Title: Os03g0126000 (Os03g0126000 protein), Oryza sativa

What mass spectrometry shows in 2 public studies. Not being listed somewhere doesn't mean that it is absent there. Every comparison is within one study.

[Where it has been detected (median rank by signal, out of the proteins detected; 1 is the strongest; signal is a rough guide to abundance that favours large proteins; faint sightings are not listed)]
- seed | rank 1900 of 6000 (1 study)
- leaf | rank 2200 of 7700 (2 studies, 1400 to 2900)

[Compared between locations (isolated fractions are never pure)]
- seed vs leaf [Oryza sativa]: 1.8× higher (n=3)